# Transcriptional regulator MraZ (mraZ) in Pseudomonas aeruginosa [Q9HVZ4]

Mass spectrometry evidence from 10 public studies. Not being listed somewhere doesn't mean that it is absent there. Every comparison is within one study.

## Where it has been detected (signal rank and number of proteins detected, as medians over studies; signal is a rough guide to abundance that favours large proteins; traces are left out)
cultured cells; #1300 of 3100 (8 studies, middle half 1200 to 1900)
cultured cells (Pseudomonas aeruginosa with Pseudomonas phage phiKZ); #2000 of 3300 (1 study)

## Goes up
Pseudomonas aeruginosa clinical isolate LESB58 grown in cation-adjusted Mueller-Hinton broth | carbenicillin (4 h) vs untreated 4 h control | 1.6-fold (n=4)
Pseudomonas aeruginosa cultured in LB medium to early stationary phase | oxaborole-resistant mutant 5 vs wild type | 2.6-fold (n=4)
Pseudomonas aeruginosa cultured in LB medium to early stationary phase | oxaborole-resistant mutant 7 vs wild type | 2.3-fold (n=4)
Pseudomonas aeruginosa cultured in LB medium to early stationary phase | oxaborole-resistant mutant 10 vs wild type | 2-fold (n=4)
Pseudomonas aeruginosa cultured in LB medium to early stationary phase | oxaborole-resistant mutant 11 vs wild type | 2.4-fold (n=4)

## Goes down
Pseudomonas aeruginosa UCBPP-PA14 cells in MOPS minimal medium | nutrient-replete growth vs 48 h nitrogen starvation | 2.4-fold (n=4)